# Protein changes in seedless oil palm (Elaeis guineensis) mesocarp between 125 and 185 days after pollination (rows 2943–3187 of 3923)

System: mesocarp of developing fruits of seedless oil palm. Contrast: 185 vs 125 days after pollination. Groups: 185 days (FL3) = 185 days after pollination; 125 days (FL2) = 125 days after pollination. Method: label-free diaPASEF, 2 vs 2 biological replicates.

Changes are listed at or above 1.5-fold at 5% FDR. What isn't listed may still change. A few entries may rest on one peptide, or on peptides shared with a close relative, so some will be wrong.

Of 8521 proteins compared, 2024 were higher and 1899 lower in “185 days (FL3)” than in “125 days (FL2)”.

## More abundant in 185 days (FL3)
id	protein name	factor	consistent replicates
ncbi_105036014	XP_010910049.1 uncharacterized protein RAB5IF homolog	1.9×	2/2
ncbi_105056188	XP_010936601.1 xanthine dehydrogenase	1.9×	2/2
ncbi_105060549	XP_010942615.1 probable bifunctional riboflavin biosynthesis protein RIBA 1, chloroplastic isoform X1	1.9×	2/2
ncbi_105049926	XP_010928028.1 probable galactinol--sucrose galactosyltransferase 1 isoform X1	1.9×	2/2
ncbi_105038488	XP_010912602.1 carboxyvinyl-carboxyphosphonate phosphorylmutase, chloroplastic	1.9×	2/2
ncbi_105049780	XP_010927830.1 uncharacterized protein LOC105049780 isoform X1	1.9×	2/2
ncbi_105038734	XP_010912905.2 very-long-chain 3-oxoacyl-CoA reductase 1	1.9×	2/2
ncbi_105056910	XP_010937578.1 protein TOC75-3, chloroplastic	1.8×	2/2
ncbi_105036670	XP_010910720.2 U-box domain-containing protein 44	1.8×	2/2
ncbi_105048589	XP_019708786.1 aldehyde dehydrogenase family 2 member C4	1.8×	2/2
ncbi_105040572	XP_010915456.3 ras-related protein RABB1c	1.8×	2/2
ncbi_105041616	XP_010916878.1 ras-related protein RABH1e	1.8×	2/2
ncbi_105058342	XP_010939531.1 RINT1-like protein MAG2	1.8×	2/2
ncbi_105052872	XP_010932150.1 thioredoxin reductase NTRB	1.8×	2/2
ncbi_105059639	XP_010941317.1 3-dehydroquinate synthase, chloroplastic	1.8×	2/2
ncbi_105050532	XP_029123119.1 glutamate--glyoxylate aminotransferase 2 isoform X1	1.8×	2/2
ncbi_105049664	XP_029121821.1 oleoyl-acyl carrier protein thioesterase 1, chloroplastic isoform X1	1.8×	2/2
ncbi_105053171	XP_010932531.1 dihydropyrimidine dehydrogenase (NADP(+)), chloroplastic	1.8×	2/2
ncbi_105058025	XP_010939091.1 aspartic proteinase-like protein 2 isoform X1	1.8×	2/2
ncbi_105056156	XP_010936561.1 signal peptide peptidase 1 isoform X1	1.8×	2/2
ncbi_105049374	XP_010927298.1 golgin subfamily A member 6-like protein 22	1.8×	2/2
ncbi_105058570	XP_010939835.1 spliceosome-associated protein 130 A	1.8×	2/2
ncbi_105043967	XP_010920026.1 LOW QUALITY PROTEIN: 26S proteasome non-ATPase regulatory subunit 13 homolog B	1.8×	2/2
ncbi_105056523	XP_010937044.1 exocyst complex component SEC6	1.8×	2/2
ncbi_105048526	XP_010926151.1 microsomal glutathione S-transferase 3	1.8×	2/2
ncbi_105053420	XP_010932855.1 chitinase 2	1.8×	2/2
ncbi_105044575	XP_010920813.1 LOW QUALITY PROTEIN: mitochondrial succinate-fumarate transporter 1-like	1.8×	2/2
ncbi_105054725	XP_010934598.1 protein ENHANCED DISEASE RESISTANCE 2-like isoform X1	1.8×	2/2
ncbi_105034322	XP_010907733.1 60S ribosomal protein L34	1.8×	2/2
ncbi_105039883	XP_010914496.1 trafficking protein particle complex II-specific subunit 130 homolog isoform X1	1.8×	2/2
ncbi_105054518	XP_010934349.1 uncharacterized protein LOC105054518	1.8×	2/2
ncbi_105040203	XP_010914929.1 GTP-binding nuclear protein Ran1B	1.8×	2/2
ncbi_105051326	XP_010930002.1 LOW QUALITY PROTEIN: nucleoporin nup211	1.8×	2/2
ncbi_105054419	XP_010934215.1 uncharacterized protein LOC105054419	1.8×	2/2
ncbi_105034564	XP_010908075.2 syntaxin-22	1.8×	2/2
ncbi_105055708	XP_010935946.1 diphthine--ammonia ligase isoform X1	1.8×	2/2
ncbi_105041263	XP_029119252.1 LEAF RUST 10 DISEASE-RESISTANCE LOCUS RECEPTOR-LIKE PROTEIN KINASE-like 1.2 isoform X1	1.8×	2/2
ncbi_105058024	XP_029124195.1 uncharacterized protein LOC105058024	1.8×	2/2
ncbi_105055805	XP_010936102.1 beta-adaptin-like protein C	1.8×	2/2
ncbi_105040700	XP_010915654.1 long chain acyl-CoA synthetase 4 isoform X1	1.8×	2/2
ncbi_105052854	XP_010932119.1 trafficking protein particle complex subunit 11 isoform X1	1.8×	2/2
ncbi_105040616	XP_010915515.1 phosphoenolpyruvate carboxylase, housekeeping isozyme	1.8×	2/2
ncbi_105050120	XP_010928308.1 synaptotagmin-5	1.8×	2/2
ncbi_105032449	XP_019701855.1 protein transport protein Sec24-like At4g32640	1.8×	2/2
ncbi_105046425	XP_029120791.1 uncharacterized protein LOC105046425 isoform X1	1.8×	2/2
ncbi_105058543	XP_010939796.1 malate dehydrogenase, chloroplastic	1.8×	2/2
ncbi_105047897	XP_010925323.1 coatomer subunit beta'-1 isoform X1	1.8×	2/2
ncbi_105034813	XP_010908411.1 importin beta-like SAD2	1.8×	2/2
ncbi_105048266	XP_010925830.1 uncharacterized protein LOC105048266	1.8×	2/2
ncbi_105053458	XP_010932918.2 LOW QUALITY PROTEIN: putative vesicle-associated membrane protein 726	1.8×	2/2
ncbi_105049565	XP_010927561.1 GPI transamidase component PIG-S isoform X1	1.8×	2/2
ncbi_105035089	XP_029117665.1 BEACH domain-containing protein C2 isoform X1	1.8×	2/2
ncbi_105059801	XP_010941545.1 CCR4-NOT transcription complex subunit 9 isoform X1	1.8×	2/2
ncbi_105041105	XP_010916213.1 protein VAC14 homolog	1.8×	2/2
ncbi_105040685	XP_019705100.1 protein HEADING DATE 3A isoform X1	1.8×	2/2
ncbi_105053906	XP_010933547.1 mitochondrial pyruvate carrier 4	1.8×	2/2
ncbi_105041844	XP_010917194.2 uncharacterized protein LOC105041844 isoform X2	1.8×	2/2
ncbi_105056012	XP_029123679.1 LOW QUALITY PROTEIN: uncharacterized protein LOC105056012	1.8×	2/2
ncbi_105042934	XP_010918607.1 uncharacterized protein LOC105042934	1.8×	2/2
ncbi_105046576	XP_010923501.1 pyruvate kinase isozyme A, chloroplastic	1.8×	2/2
ncbi_105059471	XP_010941071.1 GTP-binding protein YPTM2	1.8×	2/2
ncbi_105059901	XP_010941704.1 ALA-interacting subunit 1 isoform X1	1.8×	2/2
ncbi_105039122	XP_010913432.1 uncharacterized protein LOC105039122	1.8×	2/2
ncbi_105046862	XP_010923905.1 probable nucleoredoxin 2	1.8×	2/2
ncbi_105047359	XP_010924572.1 eukaryotic translation initiation factor 2 subunit alpha homolog	1.8×	2/2
ncbi_105032466	XP_010905222.1 chloride channel protein CLC-d isoform X1	1.8×	2/2
ncbi_105047282	XP_010924445.1 LOW QUALITY PROTEIN: protein KINESIN LIGHT CHAIN-RELATED 1	1.8×	2/2
ncbi_105050778	XP_010929231.1 diacylglycerol kinase 7 isoform X1	1.8×	2/2
ncbi_105054747	XP_010934636.1 GTP-binding protein YPTM2 isoform X1	1.8×	2/2
ncbi_105061572	XP_010943970.1 uncharacterized protein LOC105061572	1.8×	2/2
ncbi_105046331	XP_010923192.1 universal stress protein PHOS32	1.8×	2/2
ncbi_105032170	XP_010904839.1 LOW QUALITY PROTEIN: serine/threonine-protein phosphatase BSL1 homolog	1.8×	2/2
ncbi_105057106	XP_010937875.1 cytochrome b5	1.8×	2/2
ncbi_105060830	XP_010942975.1 pectin acetylesterase 8 isoform X1	1.8×	2/2
ncbi_105048887	XP_029121513.1 40S ribosomal protein S8 isoform X1	1.8×	2/2
ncbi_105038358	XP_010912447.1 60S ribosomal protein L3	1.8×	2/2
ncbi_105053801	XP_019709361.1 D-xylose-proton symporter-like 2 isoform X1	1.8×	2/2
ncbi_105054477	XP_010934299.1 serine/threonine protein phosphatase 2A regulatory subunit B''beta isoform X1	1.8×	2/2
ncbi_105039582	XP_010914077.1 uncharacterized protein LOC105039582	1.8×	2/2
ncbi_105056804	XP_010937420.1 RNA-binding protein 24 isoform X1	1.8×	2/2
ncbi_105057980	XP_010939037.1 geranylgeranyl pyrophosphate synthase, chloroplastic/chromoplastic	1.8×	2/2
ncbi_105053422	XP_010932858.1 histone acetyltransferase GCN5 isoform X1	1.8×	2/2
ncbi_105040273	XP_029120354.1 probable glutamate carboxypeptidase LAMP1 isoform X1	1.8×	2/2
ncbi_105033044	XP_010905993.1 ferredoxin, root R-B1	1.8×	2/2
ncbi_105033612	XP_010906785.1 serine/threonine protein phosphatase 2A regulatory subunit B''beta	1.8×	2/2
ncbi_105059148	XP_010940671.1 beta-adaptin-like protein C	1.8×	2/2
ncbi_105059821	XP_010941574.1 gamma-soluble NSF attachment protein	1.8×	2/2
ncbi_105033115	XP_010906080.1 probable glucan 1,3-alpha-glucosidase	1.8×	2/2
ncbi_105033920	XP_010907208.1 uncharacterized protein LOC105033920	1.8×	2/2
ncbi_105058919	XP_010940300.1 uncharacterized protein At2g24330	1.8×	2/2
ncbi_105059590	XP_010941239.1 uncharacterized protein LOC105059590	1.8×	2/2
ncbi_105035595	XP_010909497.1 mitochondrial carnitine/acylcarnitine carrier-like protein	1.8×	2/2
ncbi_105045270	XP_010921795.1 mitochondrial thiamine diphosphate carrier 2 isoform X1	1.8×	2/2
ncbi_105034116	XP_010907449.1 uncharacterized protein LOC105034116	1.8×	2/2
ncbi_105049396	XP_010927322.1 short-chain dehydrogenase/reductase family 42E member 1	1.8×	2/2
ncbi_105059141	XP_010940664.2 NADH dehydrogenase [ubiquinone] 1 alpha subcomplex subunit 9, mitochondrial	1.8×	2/2
ncbi_105047243	XP_010924378.1 3-hydroxyisobutyryl-CoA hydrolase-like protein 5	1.8×	2/2
ncbi_105036531	XP_010910594.2 ubiquitin-like domain-containing protein CIP73	1.8×	2/2
ncbi_105057328	XP_010938227.1 serine/threonine-protein kinase STY13	1.8×	2/2
ncbi_105036519	XP_010910583.2 LOW QUALITY PROTEIN: jasmonoyl--L-amino acid synthetase GH3.5	1.8×	2/2
ncbi_105047760	XP_010925128.2 ADP,ATP carrier protein 1, chloroplastic	1.8×	2/2
ncbi_105048332	XP_010925925.1 60S ribosomal protein L27-3	1.8×	2/2
ncbi_105056279	XP_010936720.1 inorganic pyrophosphatase TTM2	1.8×	2/2
ncbi_105055736	XP_010935996.1 phosphopantetheine adenylyltransferase 1	1.8×	2/2
ncbi_105037637	XP_010911579.1 uncharacterized protein LOC105037637, partial	1.8×	2/2
ncbi_105059742	XP_010941463.1 probable transcription factor At3g04930	1.8×	2/2
ncbi_105059899	XP_010941701.1 ent-kaur-16-ene synthase, chloroplastic	1.8×	2/2
ncbi_105036012	XP_010910048.1 oxysterol-binding protein-related protein 3A	1.8×	2/2
ncbi_105061473	XP_010943828.1 N-carbamoylputrescine amidase	1.8×	2/2
ncbi_105038502	XP_010912627.1 alcohol dehydrogenase 3	1.8×	2/2
ncbi_105040617	XP_010915516.1 dol-P-Man:Man(6)GlcNAc(2)-PP-Dol alpha-1,2-mannosyltransferase	1.8×	2/2
ncbi_105053413	XP_010932849.2 GDP-mannose 3,5-epimerase 2	1.8×	2/2
ncbi_105052516	XP_010931649.1 universal stress protein PHOS34	1.8×	2/2
ncbi_105042806	XP_010918433.1 bifunctional epoxide hydrolase 2	1.8×	2/2
ncbi_105043176	XP_010918925.1 uncharacterized protein LOC105043176	1.8×	2/2
ncbi_105032103	XP_010904755.1 sodium/hydrogen exchanger 2 isoform X1	1.8×	2/2
ncbi_105050167	XP_010928379.1 reticulon-like protein B11	1.8×	2/2
ncbi_105049806	XP_010927868.1 KH domain-containing protein At1g09660/At1g09670	1.8×	2/2
ncbi_105060078	XP_010941971.1 endo-1,4-beta-xylanase 1	1.8×	2/2
ncbi_105034971	XP_010908641.1 crocetin glucosyltransferase 2	1.8×	2/2
ncbi_105045406	XP_010922013.1 peptide deformylase 1A, chloroplastic	1.8×	2/2
ncbi_105042944	XP_010918619.1 thioredoxin-like 3-3	1.8×	2/2

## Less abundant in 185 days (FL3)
gene or accession	protein name	factor	consistent replicates
ncbi_105051770	XP_010930670.1 protein disulfide-isomerase	1.8×	2/2
ncbi_105054802	XP_010934735.1 SNF1-related protein kinase regulatory subunit gamma-1-like	1.8×	2/2
ncbi_105044207	XP_010920327.1 uncharacterized protein LOC105044207 isoform X1	1.8×	2/2
ncbi_105053889	XP_010933526.1 methylmalonate-semialdehyde dehydrogenase [acylating], mitochondrial	1.8×	2/2
ncbi_105033709	XP_010906913.1 zinc finger BED domain-containing protein RICESLEEPER 2	1.8×	2/2
ncbi_105051222	XP_010929848.1 probably inactive leucine-rich repeat receptor-like protein kinase At3g28040	1.8×	2/2
ncbi_105036935	XP_029118113.1 uncharacterized protein LOC105036935	1.8×	2/2
ncbi_105041200	XP_010916365.1 alpha-xylosidase 1	1.8×	2/2
ncbi_105060310	XP_010942279.2 uncharacterized protein At4g37920	1.8×	2/2
ncbi_105038666	XP_010912844.2 LOW QUALITY PROTEIN: inactive LRR receptor-like serine/threonine-protein kinase BIR2	1.8×	2/2
ncbi_105040948	XP_010916015.1 dnaJ homolog subfamily B member 13	1.8×	2/2
ncbi_105044959	XP_010921376.1 YTH domain-containing protein ECT4 isoform X1	1.8×	2/2
ncbi_105037580	XP_010911527.2 probable leucine-rich repeat receptor-like protein kinase At1g35710, partial	1.8×	2/2
ncbi_105053768	XP_010933350.2 LOW QUALITY PROTEIN: CO(2)-response secreted protease	1.8×	2/2
ncbi_105041226	XP_010916398.1 endonuclease 2	1.8×	2/2
ncbi_105060185	XP_010942097.1 uncharacterized protein LOC105060185	1.8×	2/2
ncbi_105051131	XP_019708359.1 zinc finger protein CONSTANS-LIKE 14	1.8×	2/2
ncbi_105041623	XP_010916890.1 uncharacterized protein LOC105041623	1.8×	2/2
ncbi_105052081	XP_010931086.1 uncharacterized protein LOC105052081	1.8×	2/2
ncbi_105052838	XP_010932091.1 aminoacylase-1	1.8×	2/2
ncbi_105045589	XP_010922242.1 uncharacterized protein LOC105045589	1.8×	2/2
ncbi_105050709	XP_010929129.1 26S proteasome regulatory subunit 6A homolog	1.8×	2/2
ncbi_105033341	XP_019702180.1 protein FLX-like 3 isoform X1	1.8×	2/2
ncbi_105059484	XP_010941086.1 cytochrome P450 89A2	1.8×	2/2
ncbi_105053988	XP_010933652.1 uncharacterized protein LOC105053988 isoform X1	1.8×	2/2
ncbi_105039703	XP_010914262.1 G-box-binding factor 3 isoform X1	1.8×	2/2
ncbi_105057869	XP_010938891.1 peptide methionine sulfoxide reductase B3, chloroplastic	1.8×	2/2
ncbi_105048964	XP_010926768.1 mitochondrial import inner membrane translocase subunit TIM8	1.8×	2/2
ncbi_105044683	XP_010920976.1 protein MODIFIER OF SNC1 11	1.7×	2/2
ncbi_105033871	XP_010907135.1 acyl carrier protein 2, mitochondrial	1.7×	2/2
ncbi_105060951	XP_010943144.1 ruvB-like 2	1.7×	2/2
ncbi_105034777	XP_010908355.1 protein HEAT-STRESS-ASSOCIATED 32	1.7×	2/2
ncbi_105034814	XP_029117560.1 aspartic proteinase-like protein 2 isoform X1	1.7×	2/2
ncbi_105049256	XP_010927150.1 uncharacterized protein LOC105049256	1.7×	2/2
ncbi_105032150	XP_010904819.1 probable glutathione S-transferase GSTF1	1.7×	2/2
ncbi_105041132	XP_010916259.1 uncharacterized protein LOC105041132	1.7×	2/2
ncbi_105060266	XP_010942212.1 spermidine synthase 1	1.7×	2/2
ncbi_105054822	XP_010934725.1 V-type proton ATPase subunit F	1.7×	2/2
ncbi_105038764	XP_010912953.1 cytochrome b5	1.7×	2/2
ncbi_105059662	XP_010941346.2 uncharacterized protein LOC105059662	1.7×	2/2
ncbi_105053076	XP_010932403.1 ureidoglycolate hydrolase	1.7×	2/2
ncbi_105061000	XP_010943208.1 PRKR-interacting protein 1	1.7×	2/2
ncbi_105039059	XP_010913340.1 ER membrane protein complex subunit 7 homolog	1.7×	2/2
ncbi_105039832	XP_010914424.1 40S ribosomal protein S21	1.7×	2/2
ncbi_105047107	XP_010924217.1 uncharacterized protein LOC105047107	1.7×	2/2
ncbi_105048184	XP_010925706.1 scopoletin glucosyltransferase	1.7×	2/2
ncbi_105040198	XP_010914920.1 peptidyl-prolyl cis-trans isomerase CYP95 isoform X1	1.7×	2/2
ncbi_105049873	XP_010927952.1 probable protein phosphatase 2C 11	1.7×	2/2
ncbi_105038935	XP_010913172.1 UBP1-associated protein 2C	1.7×	2/2
ncbi_105050619	XP_010929007.1 nuclear transcription factor Y subunit C-6	1.7×	2/2
ncbi_105053778	XP_010933361.1 probable aquaporin PIP2-6	1.7×	2/2
ncbi_105043765	XP_010919758.1 nucleoside diphosphate kinase B	1.7×	2/2
ncbi_105058557	XP_010939822.1 subtilisin-like protease SBT1.7	1.7×	2/2
ncbi_105044015	XP_029120051.1 monooxygenase 2	1.7×	2/2
ncbi_105045658	XP_010922320.1 triosephosphate isomerase, cytosolic isoform X1	1.7×	2/2
ncbi_105054232	XP_010934011.1 HIPL1 protein	1.7×	2/2
ncbi_105033873	XP_010907139.1 R3H domain-containing protein 1 isoform X1	1.7×	2/2
ncbi_105054512	XP_010934341.1 uncharacterized protein LOC105054512	1.7×	2/2
ncbi_105057220	XP_010938035.1 receptor-like protein kinase FERONIA	1.7×	2/2
ncbi_105061470	XP_010943826.2 uncharacterized protein LOC105061470	1.7×	2/2
ncbi_105053053	XP_010932363.1 adrenodoxin-like protein 2, mitochondrial isoform X1	1.7×	2/2
ncbi_105053213	XP_010932614.1 c-Myc-binding protein homolog	1.7×	2/2
ncbi_105050038	XP_010928196.1 ubiquitin-conjugating enzyme E2-17 kDa isoform X1	1.7×	2/2
ncbi_105039520	XP_010913997.1 ubiquitin-conjugating enzyme E2 8	1.7×	2/2
ncbi_105032148	XP_010904815.1 uncharacterized protein LOC105032148	1.7×	2/2
ncbi_105039847	XP_019703928.1 translationally-controlled tumor protein homolog	1.7×	2/2
ncbi_105035109	XP_010908829.1 glutathione S-transferase TCHQD	1.7×	2/2
ncbi_105032407	XP_019705824.1 uncharacterized protein LOC105032407	1.7×	2/2
ncbi_105057716	XP_010938712.1 probable nucleolar protein 5-2	1.7×	2/2
ncbi_105035754	XP_010909743.1 glycine--tRNA ligase, mitochondrial 1	1.7×	2/2
ncbi_105037620	XP_029118188.1 hydroxyacylglutathione hydrolase cytoplasmic isoform X1	1.7×	2/2
ncbi_105053924	XP_010933565.1 RNA-binding KH domain-containing protein PEPPER	1.7×	2/2
ncbi_105032562	XP_010905329.1 L-type lectin-domain containing receptor kinase IX.1 isoform X1	1.7×	2/2
ncbi_105038056	XP_010912050.1 small glutamine-rich tetratricopeptide repeat-containing protein	1.7×	2/2
ncbi_105039873	XP_010914487.1 uncharacterized protein LOC105039873	1.7×	2/2
ncbi_105039839	XP_010914430.1 uncharacterized protein LOC105039839 isoform X1	1.7×	2/2
ncbi_105038527	XP_010912661.1 protein SUPPRESSOR OF GENE SILENCING 3 homolog	1.7×	2/2
ncbi_105060487	XP_010942517.1 nuclear transcription factor Y subunit C-6	1.7×	2/2
ncbi_105045833	XP_010922557.1 PHD finger protein ALFIN-LIKE 1 isoform X1	1.7×	2/2
ncbi_105048973	XP_010926792.1 glutamic acid-rich protein isoform X1	1.7×	2/2
ncbi_105039145	XP_010913466.1 protein CREG1	1.7×	2/2
ncbi_105044376	XP_010920542.2 actin-related protein 5 isoform X1	1.7×	2/2
ncbi_105048822	XP_010926581.1 protein BOBBER 1	1.7×	2/2
ncbi_105056813	XP_010937435.1 LRR receptor kinase SERK2 isoform X1	1.7×	2/2
ncbi_105043958	XP_010919994.1 14-3-3-like protein D isoform X1	1.7×	2/2
ncbi_105040982	XP_010916059.1 proton pump-interactor BIP131	1.7×	2/2
ncbi_105036511	XP_010910577.3 uncharacterized protein LOC105036511	1.7×	2/2
ncbi_105056800	XP_010937415.2 haloacid dehalogenase-like hydrolase domain-containing protein At4g39970	1.7×	2/2
ncbi_105047320	XP_010924503.1 aspartyl protease family protein 2	1.7×	2/2
ncbi_105057324	XP_019710200.1 probable NADH dehydrogenase [ubiquinone] 1 alpha subcomplex subunit 5, mitochondrial	1.7×	2/2
ncbi_105052526	XP_010931659.1 60S ribosomal protein L22-2	1.7×	2/2
ncbi_105049561	XP_029121774.1 protein-L-isoaspartate O-methyltransferase isoform X1	1.7×	2/2
ncbi_105044458	XP_010920675.1 peroxiredoxin-2C	1.7×	2/2
ncbi_105033127	XP_010906097.1 pre-mRNA-processing protein 40C	1.7×	2/2
ncbi_105049482	XP_019707649.1 thioredoxin reductase NTRB	1.7×	2/2
ncbi_105054735	XP_010934622.2 cytochrome P450 89A2	1.7×	2/2
ncbi_105055033	XP_010935031.1 lon protease homolog 2, peroxisomal	1.7×	2/2
ncbi_105053937	XP_010933583.2 vesicle-associated protein 2-1 isoform X1	1.7×	2/2
ncbi_105050554	XP_010928930.1 DExH-box ATP-dependent RNA helicase DExH11 isoform X1	1.7×	2/2
ncbi_105049190	XP_010927058.1 probable xyloglucan endotransglucosylase/hydrolase protein 23	1.7×	2/2
ncbi_105039327	XP_010913747.1 30S ribosomal protein S16-2, chloroplastic/mitochondrial isoform X1	1.7×	2/2
ncbi_105035576	XP_010909478.1 uncharacterized protein LOC105035576	1.7×	2/2
ncbi_105044278	XP_010920398.1 zinc finger CCCH domain-containing protein 24 isoform X1	1.7×	2/2
ncbi_105035427	XP_010909277.1 4-hydroxy-3-methylbut-2-enyl diphosphate reductase, chloroplastic isoform X1	1.7×	2/2
ncbi_105032668	XP_019701950.1 L-type lectin-domain containing receptor kinase IX.1	1.7×	2/2
ncbi_105050564	XP_029122066.1 cytosolic enolase 3 isoform X1	1.7×	2/2
ncbi_105056420	XP_010936910.1 splicing factor U2af large subunit B isoform X1	1.7×	2/2
ncbi_105040414	XP_029118994.1 nucleosome assembly protein 1	1.7×	2/2
ncbi_105034803	XP_010908397.1 ubiquitin thioesterase otubain-like	1.7×	2/2
ncbi_105048134	XP_010925645.3 14-3-3 protein 9 isoform X1	1.7×	2/2
ncbi_105033441	XP_010906559.1 CBS domain-containing protein CBSX1, chloroplastic isoform X1	1.7×	2/2
ncbi_105056859	XP_010937494.1 uncharacterized protein LOC105056859	1.7×	2/2
ncbi_105036307	XP_029118010.1 cytochrome P450 71A1	1.7×	2/2
ncbi_105053658	XP_010933211.3 photosystem II reaction center PSB28 protein, chloroplastic	1.7×	2/2
ncbi_105050927	XP_019707589.1 transcription initiation factor TFIID subunit 10	1.7×	2/2
ncbi_105042456	XP_010917987.1 uncharacterized protein LOC105042456 isoform X1	1.7×	2/2
ncbi_105038116	XP_010912112.1 protein farnesyltransferase/geranylgeranyltransferase type-1 subunit alpha	1.7×	2/2
ncbi_105039646	XP_010914164.1 cytoplasmic 60S subunit biogenesis factor REI1 homolog 1	1.7×	2/2
ncbi_105038354	XP_010912443.1 thioredoxin Y, chloroplastic	1.7×	2/2
ncbi_105046704	XP_029120856.1 187-kDa microtubule-associated protein AIR9 isoform X1	1.7×	2/2
ncbi_105050376	XP_010928662.1 probable small nuclear ribonucleoprotein F isoform X1	1.7×	2/2
ncbi_105041193	XP_010916353.1 tetraketide alpha-pyrone reductase 2 isoform X1	1.7×	2/2
ncbi_105061033	XP_010943257.1 1-aminocyclopropane-1-carboxylate oxidase	1.7×	2/2